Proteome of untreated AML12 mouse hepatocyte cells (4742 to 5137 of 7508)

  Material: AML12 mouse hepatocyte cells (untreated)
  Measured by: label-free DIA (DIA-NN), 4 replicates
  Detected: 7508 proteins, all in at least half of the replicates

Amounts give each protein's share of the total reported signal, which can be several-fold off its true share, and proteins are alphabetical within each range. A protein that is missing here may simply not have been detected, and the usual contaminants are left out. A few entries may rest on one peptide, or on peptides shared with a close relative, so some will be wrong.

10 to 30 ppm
gene	name
Abcc2	ATP-binding cassette sub-family C member 2
Acot8	Acyl-coenzyme A thioesterase 8
Acsf3	Malonate--CoA ligase ACSF3, mitochondrial
Aebp2	Zinc finger protein AEBP2
Aff4	AF4/FMR2 family member 4
Afmid	Kynurenine formamidase
Agap1	Arf-GAP with GTPase, ANK repeat and PH domain-containing protein 1
Aida	Axin interactor, dorsalization-associated protein
Ajuba	LIM domain-containing protein ajuba
Akap9	A-kinase anchor protein 9
Alkbh6	Probable RNA/DNA demethylase ALKBH6
Als2cl	ALS2 C-terminal-like protein
Ank1	Ankyrin-1
Ankh	Mineralization regulator ANKH
Ap1s2	AP-1 complex subunit sigma-2
Arap1	Arf-GAP with Rho-GAP domain, ANK repeat and PH domain-containing protein 1
Arhgap11a	Rho GTPase-activating protein 11A
Arhgap22	Rho GTPase-activating protein 22
Arhgap5	Rho GTPase-activating protein 5
Arhgef17	Rho guanine nucleotide exchange factor 17
Arid4b	AT-rich interactive domain-containing protein 4B
Arih2	E3 ubiquitin-protein ligase ARIH2
Arl6ip4	ADP-ribosylation factor-like protein 6-interacting protein 4
Armh3	Armadillo-like helical domain-containing protein 3
Arr3	Arrestin-C
As3mt	Arsenite methyltransferase
Ass1	Argininosuccinate synthase
Atg2b	Autophagy-related protein 2 homolog B
Atm	Serine-protein kinase ATM
Atp2c1	Calcium-transporting ATPase type 2C member 1
Atpaf1	ATP synthase mitochondrial F1 complex assembly factor 1
Atpaf2	ATP synthase mitochondrial F1 complex assembly factor 2
Aurkaip1	Small ribosomal subunit protein mS38
B4galt1	Beta-1,4-galactosyltransferase 1
Bcas3	BCAS3 microtubule associated cell migration factor
Bdh1	D-beta-hydroxybutyrate dehydrogenase, mitochondrial
Becn1	Beclin-1
Bloc1s5	Biogenesis of lysosome-related organelles complex 1 subunit 5
Bltp2	Bridge-like lipid transfer protein family member 2
Brd7	Bromodomain-containing protein 7
Btk	Tyrosine-protein kinase BTK
Ca5b	Carbonic anhydrase 5B, mitochondrial
Camlg	Guided entry of tail-anchored proteins factor CAMLG
Capn7	Calpain-7
Ccdc32	Coiled-coil domain-containing protein 32
Ccdc97	Coiled-coil domain-containing protein 97
Ccnb2	G2/mitotic-specific cyclin-B2
Ccny	Cyclin-Y
Cdc20	Cell division cycle protein 20 homolog
Cdc37l1	Hsp90 co-chaperone Cdc37-like 1
Cenpe	Centromere-associated protein E
Cenph	Centromere protein H
Cep43	Centrosomal protein 43
Cfap36	Cilia- and flagella-associated protein 36
Cfb	Complement factor B
Chtf18	Chromosome transmission fidelity protein 18 homolog
Cideb	Lipid transferase CIDEB
Clk3	Dual specificity protein kinase CLK3
Cmip	C-Maf-inducing protein
Cmss1	Protein CMSS1
Cmtr2	Cap-specific mRNA (nucleoside-2'-O-)-methyltransferase 2
Cnot11	CCR4-NOT transcription complex subunit 11
Cnot4	CCR4-NOT transcription complex subunit 4
Cnot7	CCR4-NOT transcription complex subunit 7
Cog6	Conserved oligomeric Golgi complex subunit 6
Coil	Coilin
Coq3	Ubiquinone biosynthesis O-methyltransferase, mitochondrial
Coq6	Ubiquinone biosynthesis monooxygenase COQ6, mitochondrial
Coq8b	Atypical kinase COQ8B, mitochondrial
Cryab	Alpha-crystallin B chain
Cryl1	Lambda-crystallin homolog
Csnk1g2/Csnk1g3	Casein kinase I isoform gamma-2
Ctc1	CST complex subunit CTC1
Ctse	Cathepsin E
Ctu1	Cytoplasmic tRNA 2-thiolation protein 1
Cxxc1	CXXC-type zinc finger protein 1
Daam1	Disheveled-associated activator of morphogenesis 1
Dab2	Disabled homolog 2
Dalrd3	DALR anticodon-binding domain-containing protein 3
Dcaf1	DDB1- and CUL4-associated factor 1
Dctpp1	dCTP pyrophosphatase 1
Dhx32	Putative pre-mRNA-splicing factor ATP-dependent RNA helicase DHX32
Dlg4/Dlg1	Disks large homolog 4
Dmd	Dystrophin
Dnajb4	DnaJ homolog subfamily B member 4
Dph2	2-(3-amino-3-carboxypropyl)histidine synthase subunit 2
Dph7	Diphthine methyltransferase
Dpy19l1	Protein C-mannosyl-transferase DPY19L1
Dpysl3	Dihydropyrimidinase-related protein 3
Dram2	DNA damage-regulated autophagy modulator protein 2
DSCC1	Sister chromatid cohesion protein DCC1
Dtd1	D-aminoacyl-tRNA deacylase 1
Dtd2	D-aminoacyl-tRNA deacylase 2
Dtl	Denticleless protein homolog
Dvl2	Segment polarity protein dishevelled homolog DVL-2
Dym	Dymeclin
E2f4	Transcription factor E2F4
Edem3	ER degradation-enhancing alpha-mannosidase-like protein 3
Egln1	Egl nine homolog 1
Ehmt1	Histone-lysine N-methyltransferase EHMT1
Elp5	Elongator complex protein 5
Elp6	Elongator complex protein 6
Engase	Cytosolic endo-beta-N-acetylglucosaminidase
Ets1	Protein C-ets-1
Ets2	Protein C-ets-2
Etv6	Transcription factor ETV6
Ext2	Exostosin-2
Fahd1	Oxaloacetate tautomerase FAHD1, mitochondrial
Fam133b	Protein FAM133B
Fam177a1	Protein FAM177A1
Fam234a	Protein FAM234A
Fam241a	Uncharacterized protein FAM241A
Fam83b	Protein FAM83B
Fbxl20	F-box/LRR-repeat protein 20
Fbxo38	F-box only protein 38
Fnbp4	Formin-binding protein 4
Fndc3b	Fibronectin type III domain-containing protein 3B
Fry	Protein furry homolog
Fyco1	FYVE and coiled-coil domain-containing protein 1
Gabarap	Gamma-aminobutyric acid receptor-associated protein
Gemin2	Gem-associated protein 2
Ggct	Gamma-glutamylcyclotransferase
Ggh	Gamma-glutamyl hydrolase
Gins3	DNA replication complex GINS protein PSF3
Gle1	mRNA export factor GLE1
Glt8d1	Glycosyltransferase 8 domain-containing protein 1
Gosr2	Golgi SNAP receptor complex member 2
Gpatch4	G patch domain-containing protein 4
Gpm6b	Neuronal membrane glycoprotein M6-b
Gramd4	GRAM domain-containing protein 4
Grpel2	GrpE protein homolog 2, mitochondrial
Gsdme	Gasdermin-E
Gtf2a1	Transcription initiation factor IIA subunit 1
Hdac7	Histone deacetylase 7
Hectd3	E3 ubiquitin-protein ligase HECTD3
Hip1/Hip1r	Huntingtin-interacting protein 1
Hnf1b	Hepatocyte nuclear factor 1-beta
Hps5	BLOC-2 complex member HPS5
Hsd17b2	Estradiol 17-beta-dehydrogenase 2
Hus1	Checkpoint protein HUS1
Ier3ip1	Immediate early response 3-interacting protein 1
Ifrd1	Interferon-related developmental regulator 1
Ift22	Intraflagellar transport protein 22 homolog
Ift27	Intraflagellar transport protein 27 homolog
Inpp5d	Phosphatidylinositol 3,4,5-trisphosphate 5-phosphatase 1
Iqsec2/Iqsec1	IQ motif and SEC7 domain-containing protein 2
Irak4	Interleukin-1 receptor-associated kinase 4
Itm2c	Integral membrane protein 2C
Itprid2	Protein ITPRID2
Kalrn/Trio	Kalirin
Kank2	KN motif and ankyrin repeat domain-containing protein 2
Katna1	Katanin p60 ATPase-containing subunit A1
Katnal1/Katna1	Katanin p60 ATPase-containing subunit A-like 1
Kbtbd4	Kelch repeat and BTB domain-containing protein 4
Kiaa2013	Uncharacterized protein KIAA2013
Kif14	Kinesin-like protein KIF14
Kifap3	Kinesin-associated protein 3
Klhl22	Kelch-like protein 22
Kri1	Protein KRI1 homolog
Lacc1	Purine nucleoside phosphorylase LACC1
Lage3	EKC/KEOPS complex subunit Lage3
Lamtor5	Ragulator complex protein LAMTOR5
Letmd1	LETM1 domain-containing protein 1
Lman2l	VIP36-like protein
Lmf1	Lipase maturation factor 1
Lpin1/Lpin2	Phosphatidate phosphatase LPIN1
Lrp1	Prolow-density lipoprotein receptor-related protein 1
Lyrm2	LYR motif-containing protein 2
Maco1	Macoilin
Malt1	Mucosa-associated lymphoid tissue lymphoma translocation protein 1 homolog
Map2	Microtubule-associated protein 2
Mau2	MAU2 chromatid cohesion factor homolog
Mcm3ap	Germinal-center associated nuclear protein
Med14	Mediator of RNA polymerase II transcription subunit 14
Med23	Mediator of RNA polymerase II transcription subunit 23
Melk	Maternal embryonic leucine zipper kinase
Mepce	7SK snRNA methylphosphate capping enzyme
Mettl2	tRNA N(3)-cytidine methyltransferase METTL2
Mgmt	Methylated-DNA--protein-cysteine methyltransferase
Mical2	[F-actin]-monooxygenase MICAL2
Micall2	MICAL-like protein 2
Mid2	Probable E3 ubiquitin-protein ligase MID2
Mkln1	Muskelin
Mlh1	DNA mismatch repair protein Mlh1
Mlycd	Malonyl-CoA decarboxylase, mitochondrial
Mmaa	Methylmalonic aciduria type A homolog, mitochondrial
Mocos	Molybdenum cofactor sulfurase
Morc3	MORC family CW-type zinc finger protein 3
Mpg	DNA-3-methyladenine glycosylase
Mrpl20	Large ribosomal subunit protein bL20m
Mrpl30	Large ribosomal subunit protein uL30m
Mrpl42	Large ribosomal subunit protein mL42
Mrpl54	Large ribosomal subunit protein mL54
Mrps12	Small ribosomal subunit protein uS12m
Mrtfb/Mrtfa	Myocardin-related transcription factor B
Mtres1	Mitochondrial transcription rescue factor 1
Mycbp2	E3 ubiquitin-protein ligase MYCBP2
Myzap	Myocardial zonula adherens protein
Naa38	N-alpha-acetyltransferase 38, NatC auxiliary subunit
Nadsyn1	Glutamine-dependent NAD(+) synthetase
Nanp	N-acylneuraminate-9-phosphatase
Ncaph2	Condensin-2 complex subunit H2
Ndfip2	NEDD4 family-interacting protein 2
Ndufb1	NADH dehydrogenase [ubiquinone] 1 beta subcomplex subunit 1
Nf1	Neurofibromin
Nfatc2ip	NFATC2-interacting protein
Ngrn	Neugrin
Nme7	Nucleoside diphosphate kinase homolog 7
Nmnat1	Nicotinamide/nicotinic acid mononucleotide adenylyltransferase 1
Nmrk1	Nicotinamide riboside kinase 1
Nol8	Nucleolar protein 8
Nom1	Nucleolar MIF4G domain-containing protein 1
Nrbf2	Nuclear receptor-binding factor 2
Nsd3	Histone-lysine N-methyltransferase NSD3
Ntan1	Protein N-terminal asparagine amidohydrolase
Nup210	Nuclear pore membrane glycoprotein 210
Nxt1	NTF2-related export protein 1
Oplah	5-oxoprolinase
Orc6	Origin recognition complex subunit 6
Orm1	Alpha-1-acid glycoprotein 1
Osbpl11	Oxysterol-binding protein-related protein 11
Oxsm	3-oxoacyl-[acyl-carrier-protein] synthase, mitochondrial
Pank3	Pantothenate kinase 3
Parl	Presenilin-associated rhomboid-like protein, mitochondrial
Pdcd2l	Programmed cell death protein 2-like
Pde4dip	Myomegalin
Pdzk1	Na(+)/H(+) exchange regulatory cofactor NHE-RF3
Pex16	Peroxisomal membrane protein PEX16
Pfkfb1	6-phosphofructo-2-kinase/fructose-2,6-bisphosphatase 1
Pfkp	ATP-dependent 6-phosphofructokinase, platelet type
Pik3r1	Phosphatidylinositol 3-kinase regulatory subunit alpha
Pikfyve	1-phosphatidylinositol 3-phosphate 5-kinase
Pimreg	Protein PIMREG
Pisd	Phosphatidylserine decarboxylase proenzyme, mitochondrial
Pla2g15	Lysosomal phospholipase A and acyltransferase
Plpp2	Phospholipid phosphatase 2
Poglut3	Protein O-glucosyltransferase 3
Polr2i	DNA-directed RNA polymerase II subunit RPB9
Polr3b	DNA-directed RNA polymerase III subunit RPC2
Pop7	Ribonuclease P protein subunit p20
Pphln1	Periphilin-1
Ppp1r13b/Tp53bp2	Apoptosis-stimulating of p53 protein 1
Ppp2r2d	Serine/threonine-protein phosphatase 2A 55 kDa regulatory subunit B delta isoform
Ppp2r5b	Serine/threonine-protein phosphatase 2A 56 kDa regulatory subunit beta isoform
Prr14	Proline-rich protein 14
Ptrhd1	Putative peptidyl-tRNA hydrolase PTRHD1
Pts	6-pyruvoyl tetrahydrobiopterin synthase
Pus7l	Pseudouridylate synthase PUS7L
Pxdn	Peroxidasin homolog
Q3U6N9	UPF0488 protein C8orf33 homolog
Q80X32	UPF0461 protein C5orf24 homolog
Qtrt2	Queuine tRNA-ribosyltransferase accessory subunit 2
Rab13	Ras-related protein Rab-13
Rab24	Ras-related protein Rab-24
Rab32	Ras-related protein Rab-32
Rab8b	Ras-related protein Rab-8B
Rad51	DNA repair protein RAD51 homolog 1
Raf1	RAF proto-oncogene serine/threonine-protein kinase
Rap1gap2	Rap1 GTPase-activating protein 2
Rassf1	Ras association domain-containing protein 1
Rbck1	RanBP-type and C3HC4-type zinc finger-containing protein 1
Rbm45	RNA-binding protein 45
Rbmx2	RNA-binding motif protein, X-linked 2
Rbsn	Rabenosyn-5
Rcor1	REST corepressor 1
Recql4	ATP-dependent DNA helicase Q4
Rfx1	MHC class II regulatory factor RFX1
Riox2	Ribosomal oxygenase 2
Rmc1	Regulator of MON1-CCZ1 complex
Rnf187	E3 ubiquitin-protein ligase RNF187
Rnf214	RING finger protein 214
Rngtt	mRNA-capping enzyme
Rprd1a	Regulation of nuclear pre-mRNA domain-containing protein 1A
Rsrc2	Arginine/serine-rich coiled-coil protein 2
Sap130	Histone deacetylase complex subunit SAP130
Scel	Sciellin
Selenok	Selenoprotein K
Selenos	Selenoprotein S
Serpine1	Plasminogen activator inhibitor 1
Sestd1	SEC14 domain and spectrin repeat-containing protein 1
Setdb1	Histone-lysine N-methyltransferase SETDB1
Sgsm3	Small G protein signaling modulator 3
Shq1	Protein SHQ1 homolog
Sidt2	SID1 transmembrane family member 2
Sike1	Suppressor of IKBKE 1
Slc15a4	Solute carrier family 15 member 4
Slc1a4	Neutral amino acid transporter A
Slc25a15	Mitochondrial ornithine transporter 1
Slc25a33	Solute carrier family 25 member 33
Slc25a48	Solute carrier family 25 member 48
Slc30a5	Proton-coupled zinc antiporter SLC30A5
Slc30a6	Zinc transporter 6
Slc38a7	Sodium-coupled neutral amino acid transporter 7
Slc39a14	Metal cation symporter ZIP14
Slc40a1	Ferroportin
Slc4a2	Anion exchange protein 2
Slc6a8	Sodium- and chloride-dependent creatine transporter 1
Smc6	Structural maintenance of chromosomes protein 6
Smg1	Serine/threonine-protein kinase SMG1
Smg8	Nonsense-mediated mRNA decay factor SMG8
Smpd1	Sphingomyelin phosphodiesterase
Sms	Spermine synthase
Smyd2	N-lysine methyltransferase SMYD2
Sncg	Gamma-synuclein
Sntb2	Beta-2-syntrophin
Soat1	Sterol O-acyltransferase 1
Sparc	SPARC
Spin1	Spindlin-1
Ssr2	Translocon-associated protein subunit beta
Ston1	Stonin-1
Stx17	Syntaxin-17
Stxbp6	Syntaxin-binding protein 6
Suds3	Sin3 histone deacetylase corepressor complex component SDS3
Sult1a1	Sulfotransferase 1A1
Sun1	SUN domain-containing protein 1
Syne2	Nesprin-2
Synrg	Synergin gamma
Taf2	Transcription initiation factor TFIID subunit 2
Taf5	Transcription initiation factor TFIID subunit 5
Tanc1	Protein TANC1
Tapbp	Tapasin
Tbc1d23	TBC1 domain family member 23
Tbc1d2b	TBC1 domain family member 2B
Tbcc	Tubulin-specific chaperone C
Tbcel	Tubulin-specific chaperone cofactor E-like protein
Tceal5	Transcription elongation factor A protein-like 5
Tcf20	Transcription factor 20
Tcp11l2	T-complex protein 11-like protein 2
Tdp2	Tyrosyl-DNA phosphodiesterase 2
Telo2	Telomere length regulation protein TEL2 homolog
Tep1	Telomerase protein component 1
Them4	Acyl-coenzyme A thioesterase THEM4
Tipin	TIMELESS-interacting protein
Tm7sf2	Delta(14)-sterol reductase TM7SF2
Tm7sf3	Transmembrane 7 superfamily member 3
Tma16	Translation machinery-associated protein 16
Tmem115	Transmembrane protein 115
Tmem126b	Complex I assembly factor TMEM126B, mitochondrial
Tmem167b	Protein kish-B
Tmem177	Transmembrane protein 177
Tmem179b	Transmembrane protein 179B
Tmem209	Transmembrane protein 209
Tmem237	Transmembrane protein 237
Tmem30a	Cell cycle control protein 50A
Tmem9b	Transmembrane protein 9B
Tnfrsf10b	Tumor necrosis factor receptor superfamily member 10B
Tnrc6b	Trinucleotide repeat-containing gene 6B protein
Tnrc6c/Tnrc6a	Trinucleotide repeat-containing gene 6C protein
Tns2	Tensin-2
Tor1b	Torsin-1B
Tp53bp1	TP53-binding protein 1
Tp53bp2	Apoptosis-stimulating of p53 protein 2
Tprkb	EKC/KEOPS complex subunit Tprkb
Trim27	Zinc finger protein RFP
Trim44	Tripartite motif-containing protein 44
Trip6	Thyroid receptor-interacting protein 6
Trmt10a	tRNA methyltransferase 10 homolog A
Trmu	Mitochondrial tRNA-specific 2-thiouridylase 1
Trpa1	Transient receptor potential cation channel subfamily A member 1
Tsku	Tsukushi
Tspan15	Tetraspanin-15
Tsr3	18S rRNA aminocarboxypropyltransferase
Ttk	Dual specificity protein kinase TTK
Ttyh3	Protein tweety homolog 3
Tuba8	Tubulin alpha-8 chain
Tulp3	Tubby-related protein 3
Tut7	Terminal uridylyltransferase 7
Ube2f	NEDD8-conjugating enzyme UBE2F
Ube2j1	Ubiquitin-conjugating enzyme E2 J1
Ubp1	Upstream-binding protein 1
Ubr1	E3 ubiquitin-protein ligase UBR1
Ubxn6	UBX domain-containing protein 6
Uqcrh	Cytochrome b-c1 complex subunit 6, mitochondrial
Uros	Uroporphyrinogen-III synthase
Usp34	Ubiquitin carboxyl-terminal hydrolase 34
Usp46/Usp12	Ubiquitin carboxyl-terminal hydrolase 46
Usp6nl	USP6 N-terminal-like protein
Uxs1	UDP-glucuronic acid decarboxylase 1
Vav2	Guanine nucleotide exchange factor VAV2
Virma	Protein virilizer homolog
Vma12	Vacuolar ATPase assembly protein VMA12
Wdr37	WD repeat-containing protein 37
Wdr73	Integrator complex assembly factor WDR73
Wrnip1	ATPase WRNIP1
Yy1	Transcriptional repressor protein YY1
Zbtb33	Transcriptional regulator Kaiso
Zdhhc20	Palmitoyltransferase ZDHHC20
Zdhhc3	Palmitoyltransferase ZDHHC3
Zfp809	Zinc finger protein 809
Zfyve27	Protrudin
Znf277	Zinc finger protein 277
Znf281	Zinc finger protein 281
Znf428	Zinc finger protein 428
Znf668	Zinc finger protein 668
Znf687	Zinc finger protein 687
Znrf2	E3 ubiquitin-protein ligase ZNRF2